**Homo sapiens KPNA1 Importin subunit alpha-5 [P52294] (entries 1 to 256 of 769)**

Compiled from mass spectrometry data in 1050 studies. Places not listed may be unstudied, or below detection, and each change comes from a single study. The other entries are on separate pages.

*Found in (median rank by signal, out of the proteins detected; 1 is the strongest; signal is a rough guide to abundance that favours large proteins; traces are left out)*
  HEK293T cells (Homo sapiens with Severe acute respiratory syndrome coronavirus 2) [#410 of 5200 (1 study)]
  blood [#480 of 3400 (1 study)]
  liver sinusoidal endothelial cells [#840 of 6800 (1 study)]
  U-87 MG cells [#880 of 7400 (3 studies, 57 to 4300)]
  HFFF-TERT fibroblasts (Homo sapiens with human cytomegalovirus) [#820 of 5800 (1 study)]
  OVCAR-8 cells [#910 of 6300 (2 studies, 890 to 920)]
  ML-2 cells [#880 of 5800 (1 study)]
  Mono-Mac-6 cells [#900 of 6000 (1 study)]
  MM6 cells [#920 of 5900 (1 study)]
  MCF7-TR cells [#690 of 3100 (1 study)]
  skin fibroblasts [#840 of 4500 (5 studies, 600 to 2400)]
  GAMG cells [#1100 of 7000 (2 studies, 1000 to 1100)]
  UT-7 cells [#970 of 5900 (1 study)]
  PL-21 cells [#960 of 5700 (1 study)]
  fibroblasts (Homo sapiens with Murine respirovirus) [#1100 of 7300 (1 study)]
  hepatic stellate cells [#1000 of 6400 (1 study)]
  A549-ACE2 cells (Homo sapiens with Severe acute respiratory syndrome-related coronavirus) [#990 of 5700 (1 study)]
  HFFF-TERT fibroblasts (Homo sapiens with Vaccinia virus) [#1100 of 6900 (2 studies, 940 to 1300)]
  KGN cells [#870 of 4200 (2 studies, 830 to 900)]
  HFFF-TERT fibroblasts [#1100 of 6900 (2 studies, 880 to 1400)]
  TEX cells [#1100 of 6800 (1 study)]
  brain organoids (Homo sapiens with Oropouche virus) [#1000 of 5200 (1 study)]
  WM239A cells [#1200 of 7200 (1 study)]
  A375R cells [#1000 of 5600 (1 study)]
  bone marrow stromal stem cells [#850 of 3700 (1 study)]
  hTERT RPE-1 cells [#1200 of 7100 (3 studies, 780 to 2600)]
  iPSC-derived cardiac cells [#1200 of 6800 (1 study)]
  OCI-AML5 cells [#1100 of 5900 (1 study)]
  iPSC-derived myoblasts [#1100 of 5700 (1 study)]
  lymphoma cell lines [#1400 of 9100 (1 study)]
  NIH:OVCAR-3 cells [#1000 of 4900 (1 study)]
  hematopoietic stem cells [#860 of 3500 (1 study)]
  PC-3 cells [#1100 of 5200 (9 studies, middle half 870 to 2000)]
  HEL92.1.7 cells [#1100 of 5800 (1 study)]
  SKM-1 cells [#1100 of 6000 (1 study)]
  bone marrow mesenchymal progenitor cells [#880 of 3500 (1 study)]
  NB4 cells [#1200 of 6000 (1 study)]
  SIG-M5 cells [#1200 of 5800 (1 study)]
  OMM2.5 cells [#900 of 3400 (1 study)]
  KG-1a cells [#1200 of 6000 (1 study)]
  OCI-Ly1 cells [#1400 of 7900 (1 study)]
  A549-ACE2 cells (Homo sapiens with Severe acute respiratory syndrome coronavirus 2) [#1200 of 5700 (3 studies, 1100 to 1300)]
  SET-2 cells [#1200 of 5900 (1 study)]
  EOL-1 cells [#1200 of 5900 (1 study)]
  HaCaT cells [#1400 of 7100 (4 studies, 730 to 2600)]
  LX-2 cells [#1400 of 7300 (2 studies, 1300 to 1400)]
  OVCAR-3 cells [#1400 of 7300 (3 studies, 1100 to 2300)]
  imBMEP-A cells [#970 of 3500 (1 study)]
  KG-1 cells [#1300 of 6000 (1 study)]
  RS4;11 cells [#1300 of 5800 (1 study)]
  U251 cells [#1200 of 5400 (3 studies, 1100 to 1400)]
  A549-ACE2 cells [#1300 of 5700 (3 studies, 970 to 1300)]
  IMR-90 cells [#1500 of 7500 (1 study)]
  PSN1 cells [#1600 of 8900 (1 study)]
  PLB-985 cells [#1300 of 5900 (1 study)]
  THP-1 macrophages (Homo sapiens with Vaccinia virus) [#1500 of 7200 (1 study)]
  differentiated neural progenitor cells [#1300 of 5900 (1 study)]
  ME-1 cells [#1300 of 5800 (1 study)]
  SD-1 cells [#1300 of 5700 (1 study)]
  HMy2.C1R cells [#1500 of 7700 (1 study)]
  U1 cells (Homo sapiens with Human immunodeficiency virus 1) [#1400 of 6400 (1 study)]
  A673 cells [#1400 of 5900 (2 studies, 1100 to 1600)]
  SCaBER cells [#1300 of 5400 (1 study)]
  JeKo-1 cells [#1300 of 5500 (1 study)]
  mesenchymal stem cells [#1400 of 6300 (3 studies, 1200 to 2200)]
  OSU-CLL cells [#520 of 840 (1 study)]
  BT-549 cells [#1400 of 5900 (4 studies, 1100 to 2700)]
  LN-18 cells [#850 of 2300 (1 study)]
  A549 cells (Homo sapiens with Influenza B virus) [#1300 of 5300 (1 study)]
  MD55A3 cells [#1600 of 7700 (1 study)]
  OV81.2 cells [#1500 of 7200 (1 study)]
  neural progenitor cells [#1500 of 6500 (4 studies, 1100 to 2400)]
  OCI-AML2 cells [#1200 of 4400 (2 studies, 1000 to 1400)]
  ACH-3P cells [#930 of 2600 (1 study)]
  LUHMES cells [#1300 of 4700 (2 studies, 840 to 1700)]
  Flp-In 293 cells [#1600 of 7700 (1 study)]
  N/TERT keratinocytes [#1300 of 4700 (1 study)]
  dermal microvascular endothelial cells [#1500 of 6700 (2 studies, 890 to 2200)]
  EA.hy926 cells [#1700 of 7900 (2 studies, 800 to 2500)]
  cardiac microtissues [#990 of 2800 (1 study)]
  endothelial colony forming cells [#1700 of 8300 (1 study)]
  bone marrow mesenchymal stromal cells [#1400 of 5800 (1 study)]
  HEK293A cells [#1300 of 4400 (1 study)]
  Hs 578T cells [#1400 of 5600 (2 studies, 1400 to 1500)]
  MEG-01 cells [#1600 of 7300 (2 studies, 1000 to 2200)]
  Expi293F cells [#1100 of 3400 (1 study)]
  SW620 cells [#1600 of 6500 (5 studies, 1300 to 2400)]
  HaCaT cells (Homo sapiens with Human alphaherpesvirus 1) [#1500 of 5800 (1 study)]
  Panc 10.05 cells [#1400 of 5500 (1 study)]
  pluripotent stem cells [#1500 of 5600 (1 study)]
  synovial fibroblasts [#1500 of 6000 (1 study)]
  HT-1080 cells [#1400 of 5000 (5 studies, 940 to 2300)]
  SEM cells [#1800 of 8100 (1 study)]
  internal thoracic artery endothelial cells [#1100 of 3000 (1 study)]
  red blood cells [#580 of 840 (1 study)]
  QBI-293 cells [#1700 of 7000 (1 study)]
  Panc-1 cells [#1600 of 5900 (7 studies, 620 to 2100)]
  kidney tubules [#1400 of 5000 (1 study)]
  HPAC cells [#1600 of 6100 (1 study)]
  HMEC-1 cells [#1200 of 3300 (1 study)]
  LS180 cells [#2200 of 11000 (1 study)]
  MDA-MB-435 cells [#930 of 2000 (1 study)]
  bone marrow reticulocytes [#870 of 1700 (1 study)]
  HEK293 Flp-In cells [#1900 of 8400 (1 study)]
  KM12C cells [#1700 of 6800 (1 study)]
  colon cancer cells [#1600 of 6100 (1 study)]
  Jurkat cells [#1600 of 5900 (18 studies, middle half 1400 to 2200)]
  HT-29 cells [#1800 of 7500 (5 studies, 1200 to 2200)]
  HAP1 cells [#1800 of 7000 (11 studies, middle half 1400 to 2600)]
  MOLT-4 cells [#1600 of 5600 (2 studies, 1300 to 1800)]
  pluripotent stem cell-derived neurons [#1400 of 4100 (1 study)]
  SW1463 cells [#2000 of 8600 (1 study)]
  lung endothelial cells [#2000 of 8500 (1 study)]
  BLM cells [#1900 of 7700 (1 study)]
  cardiac endothelial cells [#2000 of 8400 (1 study)]
  SW480 cells [#1800 of 6900 (7 studies, 820 to 3000)]
  1321N1 cells [#2200 of 11000 (1 study)]
  Kasumi-1 cells [#1400 of 4500 (3 studies, 1300 to 2400)]
  HPB-ALL cells [#1200 of 3200 (1 study)]
  circulating osteoprogenitor cells [#1200 of 2900 (1 study)]
  sperm [#1500 of 5000 (3 studies, 980 to 2600)]
  reticulocytes [#740 of 1200 (1 study)]
  liver spheroids [#1700 of 5900 (1 study)]
  HEK293T cells [#1600 of 5600 (39 studies, middle half 1100 to 2100)]
  MV4-11 cells [#1800 of 6700 (5 studies, 1100 to 2900)]
  brain endothelial cells [#2000 of 8500 (1 study)]
  HEL cells [#1600 of 5500 (1 study)]
  kidney endothelial cells [#2000 of 8500 (1 study)]
  293T cells [#1600 of 5400 (2 studies, 1000 to 2200)]
  K029A cells [#1800 of 6600 (1 study)]
  T24 cells [#1700 of 5700 (3 studies, 1500 to 1700)]
  anterior lens capsule [#1600 of 5500 (1 study)]
  SiHa cells [#840 of 1400 (1 study)]
  OCI cells [#1200 of 2900 (1 study)]
  appendix [#1000 of 2000 (1 study)]
  CCRF-CEM cells [#1300 of 3600 (1 study)]
  Flp-In T-REx 293 cells [#2000 of 8300 (1 study)]
  hepatocyte spheroids [#1300 of 3200 (3 studies, 1200 to 1500)]
  HFFF-TERT fibroblasts (Homo sapiens with Human betaherpesvirus 5) [#1900 of 7000 (2 studies)]
  alveolar type 2 epithelial cells [#1100 of 2600 (1 study)]
  liver endothelial cells [#2100 of 8400 (1 study)]
  stem cell-derived cerebral organoids [#1700 of 5600 (1 study)]
  OPM-2 cells [#2000 of 8100 (1 study)]
  A549 cells [#1800 of 6400 (23 studies, middle half 1400 to 2300)]
  LOUCY cells [#1400 of 3600 (1 study)]
  Huh7 cells (Homo sapiens with MERS coronavirus) [#1900 of 6900 (1 study)]
  SK-MEL-28 cells [#1900 of 7000 (2 studies, 1600 to 2200)]
  OE19 cells [#1300 of 3200 (1 study)]
  BJ fibroblasts [#1100 of 2500 (1 study)]
  BT-474 cells [#1800 of 5800 (4 studies, 1500 to 2400)]
  UM-UC-3 cells [#1500 of 4100 (2 studies, 1300 to 1700)]
  microglia [#2000 of 7200 (1 study)]
  NCI-H1975 cells [#1700 of 5500 (2 studies, 1600 to 1800)]
  A375 cells [#1800 of 6000 (12 studies, middle half 1500 to 2200)]
  MO3.13 cells [#1200 of 2600 (2 studies, 410 to 1900)]
  colorectal cancer organoids [#1800 of 6300 (2 studies, 1600 to 2100)]
  SW1990 cells [#1900 of 7000 (1 study)]
  NCI-H1568 cells [#2000 of 7200 (1 study)]
  KM12SM cells [#1900 of 6700 (1 study)]
  ARPE-19 cells [#1900 of 6600 (2 studies, 1100 to 2700)]
  HEK293 cells [#1800 of 6000 (44 studies, middle half 1200 to 2200)]
  LS1034 cells [#2100 of 7900 (1 study)]
  LNCaP-abl cells [#1000 of 1900 (1 study)]
  Caco-2 cells [#1700 of 5200 (5 studies, 1600 to 2100)]
  aortic endothelial cells [#1800 of 6100 (2 studies, 1700 to 2000)]
  PC-3 and PC-3M cells [#1200 of 2600 (1 study)]
  soleus muscle [#1600 of 4700 (2 studies, 1300 to 1900)]
  blood outgrowth endothelial cells [#2200 of 8300 (1 study)]
  DAOY cells [#1800 of 5900 (2 studies, 1700 to 1900)]
  skeletal muscle myotubes [#1400 of 3400 (2 studies, 1100 to 1600)]
  blood platelets [#1300 of 3200 (3 studies, 1000 to 2100)]
  BEAS-2B cells [#1700 of 5200 (2 studies, 1500 to 2000)]
  iPSC-derived cortical neurons [#1800 of 5500 (2 studies, 930 to 2600)]
  intrahepatic cholangiocarcinoma cell lines [#1200 of 2700 (1 study)]
  RPMI-8226 cells [#1900 of 6200 (2 studies, 1600 to 2100)]
  liver metastasis [#2000 of 7000 (1 study)]
  trophectoderm-like cells [#2200 of 8600 (1 study)]
  adipocytes [#1500 of 3700 (2 studies, 1100 to 1800)]
  dermal lymphatic endothelial cells [#1600 of 4600 (1 study)]
  RPTEC/TERT1 cells [#1500 of 4000 (1 study)]
  iPSC-derived endothelial cells [#2000 of 6700 (1 study)]
  Huh1 cells [#1800 of 5900 (2 studies, 1500 to 2200)]
  A431 cells [#1900 of 6200 (4 studies, 1000 to 2000)]
  P12-ICHIKAWA cells [#1400 of 3300 (1 study)]
  peripheral blood mononuclear cells [#1900 of 6100 (4 studies, 1300 to 2700)]
  HUVEC [#2000 of 6500 (5 studies, 1200 to 2400)]
  A549 cells (Homo sapiens with Human adenovirus C serotype 5) [#1800 of 5600 (1 study)]
  MCF7 and T47D cells [#2100 of 7400 (1 study)]
  cultured cancer cells [#2200 of 8300 (1 study)]
  MelJuSo cells [#1700 of 5000 (2 studies, 1400 to 2100)]
  keratinocytes [#1600 of 4200 (3 studies, 880 to 1600)]
  bone marrow mesenchymal stem cells [#2000 of 7100 (1 study)]
  A2780 cells [#2100 of 7300 (3 studies, 800 to 2600)]
  Ramos cells [#1800 of 5500 (4 studies, 1000 to 2800)]
  cardiac fibroblasts [#1500 of 3900 (1 study)]
  neural stem cell spheroids [#1300 of 2600 (1 study)]
  iPSC-derived neuronal cells [#2100 of 7600 (1 study)]
  bronchial epithelial cells (Homo sapiens with Severe acute respiratory syndrome coronavirus 2) [#1800 of 5400 (1 study)]
  myoblasts (Homo sapiens with Zika virus) [#1400 of 3300 (1 study)]
  left ventricle [#1900 of 5600 (4 studies, 1500 to 3200)]
  Huh7 xenograft tumor (Homo sapiens with Mus musculus) [#1600 of 4400 (1 study)]
  MRC-5 cells [#1700 of 4700 (2 studies, 1200 to 2300)]
  organotypic epidermis [#2000 of 6700 (1 study)]
  293T cells (Homo sapiens with Severe acute respiratory syndrome coronavirus 2) [#2200 of 7600 (1 study)]
  NT2 cells [#1900 of 6100 (2 studies, 1200 to 2700)]
  coronary artery endothelial cells [#1600 of 3900 (2 studies, 1400 to 1700)]
  neutrophils [#1600 of 4100 (2 studies, 1500 to 1700)]
  fibroblasts [#1900 of 5700 (6 studies, 1100 to 2400)]
  osteoblasts [#2100 of 7100 (1 study)]
  fibroblasts (Homo sapiens with Human betaherpesvirus 5) [#2100 of 6900 (1 study)]
  aortic smooth muscle cells [#1800 of 5300 (1 study)]
  giant cell tumor of bone cells [#2100 of 7000 (1 study)]
  EBC-1 cells [#2100 of 7100 (1 study)]
  ECRF24 cells [#1500 of 3300 (1 study)]
  myoblasts [#1500 of 3400 (1 study)]
  U937 cells [#1800 of 5400 (6 studies, 1100 to 2300)]
  LS174T cells [#1700 of 4700 (2 studies, 1700 to 1800)]
  MCF-7 cells [#1700 of 4600 (28 studies, middle half 1300 to 2400)]
  786-O cells [#1000 of 1600 (1 study)]
  iPSC-derived neurons [#2100 of 6800 (6 studies, 1400 to 2500)]
  AMO-1 cells [#1300 of 2600 (1 study)]
  RPE1 cells [#1700 of 4600 (3 studies, 1200 to 3200)]
  SaOS-2 cells [#1900 of 5400 (2 studies, 1500 to 2300)]
  CD4+ CAR-T cells [#1800 of 5100 (1 study)]
  SNU-387 cells [#2000 of 6300 (2 studies, 2000 to 2100)]
  RKO cells [#2000 of 5900 (7 studies, 1000 to 2900)]
  NBL-S cells [#1600 of 3900 (1 study)]
  intracellular in epithelial cells (Pseudomonas aeruginosa with Homo sapiens) [#1700 of 4200 (1 study)]
  MFM223 and MDA-MB-231 cells [#2100 of 6900 (1 study)]
  NALM-6 cells [#2300 of 8100 (1 study)]
  CuFi-5 cells [#1600 of 3700 (1 study)]
  T cells [#1700 of 4600 (4 studies, 1300 to 2600)]
  RCC4 cells [#2100 of 6300 (1 study)]
  THP-1 cells [#1900 of 5100 (15 studies, middle half 1400 to 2500)]
  cancer cell lines [#2200 of 6900 (2 studies, 1200 to 3100)]
  bronchoalveolar lavage fluid [#1800 of 4600 (1 study)]
  lentoid bodies [#2400 of 8700 (1 study)]
  T-ALL cells [#2200 of 7500 (1 study)]
  SK-MEL-147 cells [#2300 of 8000 (1 study)]
  C1R cells [#1200 of 2200 (1 study)]
  PEER cells [#1500 of 3400 (1 study)]
  frontal cortex [#1900 of 5100 (2 studies, 1700 to 2000)]
  interventricular septum [#1900 of 5400 (1 study)]
  myocardium [#2000 of 6000 (1 study)]
  ALL-SIL cells [#1500 of 3300 (1 study)]
  A-498 cells [#1900 of 5300 (2 studies, 1700 to 2100)]
  pancreatic stellate cells [#1700 of 4200 (1 study)]
  neural stem cells [#2400 of 8400 (2 studies, 2200 to 2600)]
  adipose-derived stem cells [#1500 of 3100 (1 study)]
  NCI-H23 cells [#1900 of 5400 (2 studies, 540 to 3300)]
  MM.1S cells [#2000 of 5600 (8 studies, middle half 1700 to 2600)]
  hepatocytes [#1700 of 4300 (6 studies, 1300 to 2600)]
  memory T cells [#2000 of 5500 (1 study)]
  Ewing sarcoma cells [#2300 of 7300 (1 study)]
  MIA PaCa-2 cells [#1900 of 5200 (11 studies, middle half 1500 to 2300)]
  A549 cells (Homo sapiens with Severe acute respiratory syndrome coronavirus 2) [#2000 of 5500 (2 studies, 1500 to 2400)]